== Proteins in an S-layer enrichment from the methane-oxidizing bacterium Candidatus Methylomirabilis lanthanidiphila ==

Methylomirabilis bacteria oxidize methane without external oxygen: they reduce nitrite to nitric oxide and are thought to split it into dinitrogen and oxygen, which then feeds their methane monooxygenase. The cells have an unusual polygonal shape with sharp ridges and are covered by a surface protein layer (S-layer). Because this layer resists ordinary disassembly, cells from an enrichment culture were boiled in SDS, washed by ultracentrifugation and treated with lysozyme to remove peptidoglycan, leaving S-layer patches for analysis.

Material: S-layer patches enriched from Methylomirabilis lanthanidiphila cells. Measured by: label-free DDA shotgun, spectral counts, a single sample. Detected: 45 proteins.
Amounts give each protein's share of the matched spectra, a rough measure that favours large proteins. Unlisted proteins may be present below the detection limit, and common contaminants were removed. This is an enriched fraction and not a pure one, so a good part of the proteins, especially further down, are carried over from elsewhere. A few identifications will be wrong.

MELA_00855 (IPTL-CTERM protein sorting domain-containing protein): 320000 ppm; MELA_02082 (Uncharacterized protein): 150000 ppm; MELA_02434 (Nitric-oxide reductase): 87000 ppm; MELA_02442 (Ammonia monooxygenase): 73000 ppm; MELA_02441 (Methane monooxygenase): 65000 ppm; glnA (Glutamine synthetase): 34000 ppm; MELA_02433 (Nitric-oxide reductase): 29000 ppm; MELA_03065 (Methane monooxygenase): 18000 ppm; MELA_01068 (Curli production assembly/transport component CsgG): 15000 ppm; MELA_00586 (Nitrite reductase): 13000 ppm; tuf_3 (Elongation factor Tu): 11000 ppm; groEL (Chaperonin GroEL): 10000 ppm; ydgH (Membrane protein YdgH): 8600 ppm; MELA_02953 (Uncharacterized protein): 8600 ppm; hppA (K(+)-insensitive pyrophosphate-energized proton pump): 7800 ppm; MELA_02744 (Tungsten-containing formylmethanofuran dehydrogenase 2 subunit B): 7800 ppm; MELA_03047 (NAD(P) transhydrogenase subunit beta): 7100 ppm; MELA_02741 (5,6,7,8-tetrahydromethanopterin hydro-lyase): 6300 ppm.
MELA_01454 (Pyruvate, phosphate dikinase): 5500 ppm; rpoB (DNA-directed RNA polymerase subunit beta): 5500 ppm; MELA_02465 (Histone): 4700 ppm; MELA_00379 (NADH dehydrogenase): 4700 ppm; atpA (ATP synthase subunit alpha): 4700 ppm; MELA_00916 (Methanol dehydrogenase): 4700 ppm; MELA_00467 (ABC transporter permease): 4700 ppm; MELA_02502 (Cytochrome c-type biogenesis protein cycK): 4700 ppm; MELA_00378 (NADH dehydrogenase subunit L): 3900 ppm; MELA_00253 (Cysteine protease): 3900 ppm; MELA_02466 (Histone): 3900 ppm; smbP_1 (Metal-binding protein SmbP): 3900 ppm; MELA_02437 (Phosphate-selective porin O and P): 3900 ppm; MELA_01465 (Universal stress protein family protein): 3100 ppm; rho (Transcription termination factor Rho): 3100 ppm; MELA_00894 (Membrane protein): 3100 ppm; MELA_01474 (Ammonium transporter): 3100 ppm; secY (Protein translocase subunit SecY): 3100 ppm.
MELA_02078 (Membrane protein): 3100 ppm; MELA_00936 (Nitric-oxide reductase): 2400 ppm; MELA_01414 (UPF0182 protein MELA_01414): 2400 ppm; MELA_01641 (30S ribosomal protein S9): 2400 ppm; MELA_00891 (Peroxidase): 2400 ppm; clpB (Chaperone protein ClpB): 2400 ppm; rpoC (DNA-directed RNA polymerase subunit beta'): 2400 ppm; MELA_02809 (YtxH-like protein): 2400 ppm; MELA_02879 (Multidrug ABC transporter substrate-binding protein): 2400 ppm.

The top protein, mela_00855, carries an IPTL-CTERM sorting domain and has been identified as the S-layer protein itself, a protein with no known homologues outside its genus. Well below it are abundant cellular enzymes of the organism's energy metabolism, including methane monooxygenase subunits, nitrite reductase and nitric-oxide reductase family proteins, of which mela_02434 is the putative nitric oxide dismutase. They most likely survived the harsh SDS treatment as leftovers, so this is an enriched fraction rather than a pure S-layer. Values are each protein's share of the spectral counts in a single sample, not absolute amounts.